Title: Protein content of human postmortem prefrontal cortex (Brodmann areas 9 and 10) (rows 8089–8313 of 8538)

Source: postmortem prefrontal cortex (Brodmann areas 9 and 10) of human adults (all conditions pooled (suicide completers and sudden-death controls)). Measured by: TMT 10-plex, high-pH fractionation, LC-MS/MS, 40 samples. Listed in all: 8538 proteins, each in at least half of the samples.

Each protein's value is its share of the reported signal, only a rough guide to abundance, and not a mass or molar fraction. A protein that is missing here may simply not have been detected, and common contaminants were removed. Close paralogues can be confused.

rank,gene,accession,protein,amount (ppm),seen in
8089,PLA2G4A,P47712,Cytosolic phospholipase A2,1.3,20/40
8090,CEP350,Q5VT06,Centrosome-associated protein 350,1.3,40/40
8091,DIPK1B,Q5VUD6,Divergent protein kinase domain 1B,1.3,20/40
8092,HEXIM2,Q96MH2,Protein HEXIM2,1.3,20/40
8093,SLC35F1,Q5T1Q4,Solute carrier family 35 member F1,1.3,40/40
8094,DAPK2,Q9UIK4,Death-associated protein kinase 2,1.3,20/40
8095,ARL13B,Q3SXY8,ADP-ribosylation factor-like protein 13B,1.3,20/40
8096,TREML1,Q86YW5,Trem-like transcript 1 protein,1.3,20/40
8097,CCDC102A,Q96A19,Coiled-coil domain-containing protein 102A,1.3,30/40
8098,FKBP11,Q9NYL4,Peptidyl-prolyl cis-trans isomerase FKBP11,1.3,30/40
8099,SKI,P12755,Ski oncogene,1.3,30/40
8100,RIF1,Q5UIP0,Telomere-associated protein RIF1,1.3,30/40
8101,DSG2,Q14126,Desmoglein-2,1.3,20/40
8102,WWC3,Q9ULE0,Protein WWC3,1.3,30/40
8103,NOC2L,Q9Y3T9,Nucleolar complex protein 2 homolog,1.3,30/40
8104,LRP2,P98164,Low-density lipoprotein receptor-related protein 2,1.3,40/40
8105,CYP2J2,P51589,Cytochrome P450 2J2,1.3,20/40
8106,CNN1,P51911,Calponin-1,1.3,30/40
8107,ANO5,Q75V66,Anoctamin-5,1.3,30/40
8108,RBMX2,Q9Y388,"RNA-binding motif protein, X-linked 2",1.3,20/40
8109,SMPD2,O60906,Sphingomyelin phosphodiesterase 2,1.3,40/40
8110,ABCC9,O60706,ATP-binding cassette sub-family C member 9,1.3,30/40
8111,MYL4,P12829,Myosin light chain 4,1.3,20/40
8112,SLC25A35,Q3KQZ1,Solute carrier family 25 member 35,1.3,20/40
8113,CASP9,F8VVS7,Caspase,1.3,30/40
8114,TYW1,Q9NV66,S-adenosyl-L-methionine-dependent tRNA 4-demethylwyosine synthase TYW1,1.3,20/40
8115,TBC1D8B,Q0IIM8,TBC1 domain family member 8B,1.3,30/40
8116,EXOSC1,Q9Y3B2,Exosome complex component CSL4,1.3,20/40
8117,OPRD1,P41143,Delta-type opioid receptor,1.2,40/40
8118,CBLL1,Q75N03,E3 ubiquitin-protein ligase Hakai,1.2,20/40
8119,TBKBP1,A7MCY6,TANK-binding kinase 1-binding protein 1,1.2,20/40
8120,FUT11,Q495W5,GDP-fucose protein O-fucosyltransferase 4,1.2,40/40
8121,ZFPL1,O95159,Zinc finger protein-like 1,1.2,20/40
8122,MARCHF11,A6NNE9,E3 ubiquitin-protein ligase MARCHF11,1.2,40/40
8123,RSRC1,Q96IZ7,Serine/Arginine-related protein 53,1.2,20/40
8124,APOL3,O95236,Apolipoprotein L3,1.2,40/40
8125,NME2P1,O60361,Putative nucleoside diphosphate kinase,1.2,20/40
8126,GPX3,P22352,Glutathione peroxidase 3,1.2,20/40
8127,TMEM201,Q5SNT2,Transmembrane protein 201,1.2,20/40
8128,TAF6L,Q9Y6J9,TAF6-like RNA polymerase II p300/CBP-associated factor-associated factor 65 kDa subunit 6L,1.2,40/40
8129,SLAIN2,Q9P270,SLAIN motif-containing protein 2,1.2,30/40
8130,FCHSD1,Q86WN1,F-BAR and double SH3 domains protein 1,1.2,20/40
8131,HBZ,P02008,Hemoglobin subunit zeta,1.2,40/40
8132,INTS4,Q96HW7,Integrator complex subunit 4,1.2,40/40
8133,APAF1,O14727,Apoptotic protease-activating factor 1,1.2,30/40
8134,TH1L,H0UI80,Negative elongation factor C/D,1.2,40/40
8135,TPST1,O60507,Protein-tyrosine sulfotransferase 1,1.2,30/40
8136,MICU2,Q8IYU8,"Calcium uptake protein 2, mitochondrial",1.2,30/40
8137,ARHGAP31,Q2M1Z3,Rho GTPase-activating protein 31,1.2,20/40
8138,PCDHGB6,Q9Y5F9,Protocadherin gamma-B6,1.2,30/40
8139,FEZ2,Q9UHY8,Fasciculation and elongation protein zeta-2,1.2,40/40
8140,PRDM10,Q9NQV6,PR domain zinc finger protein 10,1.2,30/40
8141,FAM124A,Q86V42,Protein FAM124A,1.2,40/40
8142,CDAN1,Q8IWY9,Codanin-1,1.2,30/40
8143,NEK11,Q8NG66,Serine/threonine-protein kinase Nek11,1.2,20/40
8144,C4B,P0C0L5,Complement C4-B,1.2,30/40
8145,PAPOLG,Q9BWT3,Poly(A) polymerase gamma,1.2,20/40
8146,MAP3K2,Q9Y2U5,Mitogen-activated protein kinase kinase kinase 2,1.2,20/40
8147,KCNAB3,O43448,Voltage-gated potassium channel subunit beta-3,1.2,30/40
8148,NUDT10,Q8NFP7,Diphosphoinositol polyphosphate phosphohydrolase 3-alpha,1.2,20/40
8149,PPP1R1A,Q13522,Protein phosphatase 1 regulatory subunit 1A,1.2,40/40
8150,BRD7,Q9NPI1,Bromodomain-containing protein 7,1.2,40/40
8151,C8G,P07360,Complement component C8 gamma chain,1.2,20/40
8152,TNFAIP1,Q13829,BTB/POZ domain-containing adapter for CUL3-mediated RhoA degradation protein 2,1.2,20/40
8153,RIOX2,Q8IUF8,Ribosomal oxygenase 2,1.2,20/40
8154,MAP3K11,Q16584,Mitogen-activated protein kinase kinase kinase 11,1.2,30/40
8155,MLXIPL,Q9NP71,Carbohydrate-responsive element-binding protein,1.2,30/40
8156,UNC5B,Q8IZJ1,Netrin receptor UNC5B,1.2,30/40
8157,MATCAP2,Q8NCT3,Putative tyrosine carboxypeptidase MATCAP2,1.2,30/40
8158,UNKL,E9PDK2,Putative E3 ubiquitin-protein ligase UNKL,1.2,20/40
8159,CLTCL1,P53675,Clathrin heavy chain 2,1.2,20/40
8160,GNPTAB,Q3T906,N-acetylglucosamine-1-phosphotransferase subunits alpha/beta,1.2,30/40
8161,SLC7A6OS,Q96CW6,Probable RNA polymerase II nuclear localization protein SLC7A6OS,1.1,20/40
8162,MIDEAS,Q6PJG2,Mitotic deacetylase-associated SANT domain protein,1.1,20/40
8163,SDC1,P18827,Syndecan-1,1.1,30/40
8164,NLGN4Y,A6NMU8,"Neuroligin 4, Y-linked, isoform CRA_c",1.1,40/40
8165,CCNT2,O60583,Cyclin-T2,1.1,30/40
8166,CPVL,Q9H3G5,Probable serine carboxypeptidase CPVL,1.1,20/40
8167,MPPE1,Q53F39,Metallophosphoesterase 1,1.1,30/40
8168,NEU4,Q8WWR8,Sialidase-4,1.1,20/40
8169,GSDMD,G3V1A6,"Gasdermin domain containing 1, isoform CRA_d",1.1,20/40
8170,TRIP10,Q15642,Cdc42-interacting protein 4,1.1,30/40
8171,ZNF385D,Q9H6B1,Zinc finger protein 385D,1.1,20/40
8172,HSP90AB2P,Q58FF8,Putative heat shock protein HSP 90-beta 2,1.1,40/40
8173,VRK3,Q8IV63,Serine/threonine-protein kinase VRK3,1.1,20/40
8174,MYH1,P12882,Myosin-1,1.1,20/40
8175,UBE2S,Q16763,Ubiquitin-conjugating enzyme E2 S,1.1,30/40
8176,PHAX,Q9H814,Phosphorylated adapter RNA export protein,1.1,20/40
8177,GRAMD1C,Q8IYS0,Protein Aster-C,1.1,40/40
8178,NKAP,Q8N5F7,NF-kappa-B-activating protein,1.1,30/40
8179,TRIM67,F8W8C1,Tripartite motif-containing protein 67,1.1,30/40
8180,MAF1,E9PSH4,Repressor of RNA polymerase III transcription MAF1 homolog,1.1,30/40
8181,NOMO2,Q5JPE7,BOS complex subunit NOMO2,1.1,30/40
8182,ZEB1,P37275,Zinc finger E-box-binding homeobox 1,1.1,30/40
8183,FEM1A,Q9BSK4,Protein fem-1 homolog A,1.1,40/40
8184,PNO1,Q9NRX1,RNA-binding protein PNO1,1.1,30/40
8185,SFSWAP,Q12872,"Splicing factor, suppressor of white-apricot homolog",1.1,30/40
8186,PCDHA5,Q9Y5H7,Protocadherin alpha-5,1.1,20/40
8187,PLEKHF1,Q96S99,Pleckstrin homology domain-containing family F member 1,1.1,20/40
8188,SHC1,P29353,SHC-transforming protein 1,1.1,20/40
8189,CREBRF,Q8IUR6,CREB3 regulatory factor,1.1,20/40
8190,IFT56,A0AVF1,Intraflagellar transport protein 56,1.1,30/40
8191,YDJC,A8MPS7,Carbohydrate deacetylase,1.1,30/40
8192,ZNF66,Q6ZN08,Zinc finger protein 66,1.1,20/40
8193,LEPROTL1,O95214,Leptin receptor overlapping transcript-like 1,1.1,20/40
8194,TUBGCP5,A0A087X1Z1,Gamma-tubulin complex component 5,1.1,30/40
8195,MUC16,Q8WXI7,Mucin-16,1.1,40/40
8196,DEF6,Q9H4E7,Differentially expressed in FDCP 6 homolog,1.1,30/40
8197,JCHAIN,P01591,Immunoglobulin J chain,1.1,30/40
8198,KCTD21,Q4G0X4,BTB/POZ domain-containing protein KCTD21,1.1,40/40
8199,FBXL14,Q8N1E6,F-box/LRR-repeat protein 14,1.1,40/40
8200,ALDH3B1,P43353,Aldehyde dehydrogenase family 3 member B1,1.1,30/40
8201,PELI1,Q96FA3,E3 ubiquitin-protein ligase pellino homolog 1,1.1,40/40
8202,CLN5,O75503,Bis(monoacylglycero)phosphate synthase CLN5,1.1,30/40
8203,VOPP1,Q96AW1,WW domain binding protein VOPP1,1.1,40/40
8204,GYPC,P04921,Glycophorin-C,1,40/40
8205,ABHD5,Q8WTS1,1-acylglycerol-3-phosphate O-acyltransferase ABHD5,1,30/40
8206,KLHL14,Q9P2G3,Kelch-like protein 14,1,30/40
8207,PTOV1,Q86YD1,Prostate tumor-overexpressed gene 1 protein,1,40/40
8208,CTXN1,P60606,Cortexin-1,1,40/40
8209,SAMD9,Q5K651,Sterile alpha motif domain-containing protein 9,1,20/40
8210,CEP44,Q9C0F1,Centrosomal protein of 44 kDa,1,40/40
8211,BRAT1,Q6PJG6,Integrator complex assembly factor BRAT1,1,30/40
8212,KLF13,Q9Y2Y9,Krueppel-like factor 13,1,20/40
8213,CRTC2,Q53ET0,CREB-regulated transcription coactivator 2,1,30/40
8214,RNF187,Q5TA31,E3 ubiquitin-protein ligase RNF187,1,20/40
8215,MED28,A0A087X0M1,Mediator of RNA polymerase II transcription subunit 28,1,20/40
8216,NMRK1,Q5W125,Nicotinamide riboside kinase 1,1,30/40
8217,PJA2,O43164,E3 ubiquitin-protein ligase Praja-2,1,30/40
8218,DNAAF5,Q86Y56,Dynein axonemal assembly factor 5,1,40/40
8219,RXRA,P19793,Retinoic acid receptor RXR-alpha,1,20/40
8220,IFFO2,Q5TF58,Intermediate filament family orphan 2,1,40/40
8221,BRD2,P25440,Bromodomain-containing protein 2,1,30/40
8222,DUSP28,Q4G0W2,Dual specificity phosphatase 28,1,20/40
8223,APBA3,O96018,Amyloid-beta A4 precursor protein-binding family A member 3,1,30/40
8224,HSPA6,P17066,Heat shock 70 kDa protein 6,1,40/40
8225,FZD8,Q9H461,Frizzled-8,0.99,20/40
8226,LAPTM4A,Q15012,Lysosomal-associated transmembrane protein 4A,0.99,30/40
8227,PHLDB2,Q86SQ0,Pleckstrin homology-like domain family B member 2,0.99,30/40
8228,RPP25L,Q8N5L8,Ribonuclease P protein subunit p25-like protein,0.99,30/40
8229,METTL16,Q86W50,RNA N(6)-adenosine-methyltransferase METTL16,0.99,30/40
8230,TMTC2,Q8N394,Protein O-mannosyl-transferase TMTC2,0.98,30/40
8231,DENND2B,P78524,DENN domain-containing protein 2B,0.98,30/40
8232,CRYBG3,Q68DQ2,Very large A-kinase anchor protein,0.98,30/40
8233,KLHL12,Q53G59,Kelch-like protein 12,0.98,20/40
8234,FAM53C,Q9NYF3,Protein FAM53C,0.98,20/40
8235,IGHV3-53,P01767,Immunoglobulin heavy variable 3-53,0.97,40/40
8236,PNISR,Q8TF01,Arginine/serine-rich protein PNISR,0.97,20/40
8237,NAGLU,P54802,Alpha-N-acetylglucosaminidase,0.97,30/40
8238,ING5,Q8WYH8,Inhibitor of growth protein 5,0.96,20/40
8239,CDS1,Q92903,Phosphatidate cytidylyltransferase 1,0.96,40/40
8240,MYO7A,Q13402,Unconventional myosin-VIIa,0.96,20/40
8241,ACOT4,Q8N9L9,Peroxisomal succinyl-coenzyme A thioesterase,0.96,20/40
8242,DHX37,Q8IY37,Probable ATP-dependent RNA helicase DHX37,0.96,20/40
8243,HTR1E,P28566,5-hydroxytryptamine receptor 1E,0.95,20/40
8244,MYD88,Q99836,Myeloid differentiation primary response protein MyD88,0.95,40/40
8245,TIMM17A,Q99595,Mitochondrial import inner membrane translocase subunit Tim17-A,0.95,40/40
8246,GLRX2,Q9NS18,"Glutaredoxin-2, mitochondrial",0.95,40/40
8247,KIF7,Q2M1P5,Kinesin-like protein KIF7,0.94,40/40
8248,ASB3,Q9Y575,Ankyrin repeat and SOCS box protein 3,0.94,30/40
8249,STAB1,Q9NY15,Stabilin-1,0.94,30/40
8250,RRAGD,Q9NQL2,Ras-related GTP-binding protein D,0.93,40/40
8251,LAYN,Q6UX15,Layilin,0.93,20/40
8252,RNF181,H7C426,E3 ubiquitin-protein ligase RNF181,0.93,20/40
8253,DCAF5,Q96JK2,DDB1- and CUL4-associated factor 5,0.93,30/40
8254,SLC25A21,Q9BQT8,Mitochondrial 2-oxodicarboxylate carrier,0.93,20/40
8255,B4GALNT4,Q76KP1,N-acetyl-beta-glucosaminyl-glycoprotein 4-beta-N-acetylgalactosaminyltransferase 1,0.92,20/40
8256,CLIC5,Q9NZA1,Chloride intracellular channel protein 5,0.92,30/40
8257,BDNF,P23560,Neurotrophic factor BDNF precursor form,0.92,20/40
8258,DACH2,Q96NX9,Dachshund homolog 2,0.92,20/40
8259,ZBTB47,Q9UFB7,Zinc finger and BTB domain-containing protein 47,0.92,30/40
8260,PABPC3,Q9H361,Polyadenylate-binding protein 3,0.92,30/40
8261,INTS6,Q9UL03,Integrator complex subunit 6,0.92,30/40
8262,RFFL,Q8WZ73,E3 ubiquitin-protein ligase rififylin,0.92,40/40
8263,TCAIM,Q8N3R3,"T-cell activation inhibitor, mitochondrial",0.91,20/40
8264,ADCY7,P51828,Adenylate cyclase type 7,0.91,20/40
8265,BOD1,Q96IK1,Biorientation of chromosomes in cell division protein 1,0.91,20/40
8266,IGHV3-7,P01780,Immunoglobulin heavy variable 3-7,0.9,20/40
8267,ZDHHC8,Q9ULC8,Palmitoyltransferase ZDHHC8,0.9,20/40
8268,RORB,Q92753,Nuclear receptor ROR-beta,0.9,40/40
8269,TNFAIP2,Q03169,Tumor necrosis factor alpha-induced protein 2,0.89,30/40
8270,ZNF414,Q96IQ9,Zinc finger protein 414,0.89,40/40
8271,RAB11FIP3,O75154,Rab11 family-interacting protein 3,0.89,20/40
8272,LIN9,H0Y322,Protein lin-9 homolog,0.89,30/40
8273,UPB1,Q9UBR1,Beta-ureidopropionase,0.89,20/40
8274,TAF5,Q15542,Transcription initiation factor TFIID subunit 5,0.88,20/40
8275,HEATR3,Q7Z4Q2,HEAT repeat-containing protein 3,0.88,20/40
8276,CBX4,O00257,E3 SUMO-protein ligase CBX4,0.88,30/40
8277,TULP3,O75386,Tubby-related protein 3,0.88,30/40
8278,DNAJC21,Q5F1R6,DnaJ homolog subfamily C member 21,0.88,40/40
8279,RIN2,Q8WYP3,Ras and Rab interactor 2,0.87,20/40
8280,NAA40,Q86UY6,N-alpha-acetyltransferase 40,0.87,40/40
8281,SSBP2,A0A087X159,Single-stranded DNA-binding protein 2,0.87,40/40
8282,POLD2,A0A087WWF6,DNA polymerase delta subunit 2,0.87,20/40
8283,ABCA1,O95477,Phospholipid-transporting ATPase ABCA1,0.87,40/40
8284,SETD9,Q8NE22,SET domain-containing protein 9,0.87,30/40
8285,TMC7,H3BNW8,Transmembrane channel-like protein,0.86,20/40
8286,CNOT8,Q9UFF9,CCR4-NOT transcription complex subunit 8,0.86,30/40
8287,LRATD2,Q96KN1,Protein LRATD2,0.86,30/40
8288,MAN2B1,O00754,Lysosomal alpha-mannosidase,0.85,30/40
8289,USP27X,A6NNY8,Ubiquitin carboxyl-terminal hydrolase 27,0.85,20/40
8290,F8,P00451,Coagulation factor VIII,0.85,30/40
8291,RNASEH2A,O75792,Ribonuclease H2 subunit A,0.85,20/40
8292,TSPAN2,O60636,Tetraspanin-2,0.85,30/40
8293,MYO1G,B0I1T2,Unconventional myosin-Ig,0.84,20/40
8294,EDRF1,Q3B7T1,Erythroid differentiation-related factor 1,0.84,20/40
8295,MSL1,Q68DK7,Male-specific lethal 1 homolog,0.83,40/40
8296,TNFAIP8L1,Q8WVP5,Tumor necrosis factor alpha-induced protein 8-like protein 1,0.83,30/40
8297,NAP1L3,Q99457,Nucleosome assembly protein 1-like 3,0.83,20/40
8298,MEST,Q5EB52,Mesoderm-specific transcript homolog protein,0.82,40/40
8299,KIAA1328,K7EM46,Uncharacterized protein KIAA1328,0.81,20/40
8300,TOPBP1,Q92547,DNA topoisomerase 2-binding protein 1,0.81,20/40
8301,ABCC10,Q5T3U5,ATP-binding cassette sub-family C member 10,0.81,40/40
8302,MANBA,O00462,Beta-mannosidase,0.81,30/40
8303,NAALAD2,Q9Y3Q0,N-acetylated-alpha-linked acidic dipeptidase 2,0.81,20/40
8304,DCP1B,Q8IZD4,mRNA-decapping enzyme 1B,0.81,40/40
8305,MMRN1,Q13201,Multimerin-1,0.8,30/40
8306,TAF2,Q6P1X5,Transcription initiation factor TFIID subunit 2,0.8,30/40
8307,ZNF384,Q8TF68,Zinc finger protein 384,0.8,20/40
8308,RBPMS,B4E3T4,"HCG2043421, isoform CRA_c",0.8,30/40
8309,USP2,O75604,Ubiquitin carboxyl-terminal hydrolase 2,0.8,40/40
8310,EIF2AK3,Q9NZJ5,Eukaryotic translation initiation factor 2-alpha kinase 3,0.8,30/40
8311,NR2C2AP,Q86WQ0,Nuclear receptor 2C2-associated protein,0.79,40/40
8312,ST3GAL3,Q11203,"CMP-N-acetylneuraminate-beta-1,4-galactoside alpha-2,3-sialyltransferase",0.79,40/40
8313,MED12L,Q86YW9,Mediator of RNA polymerase II transcription subunit 12-like protein,0.79,20/40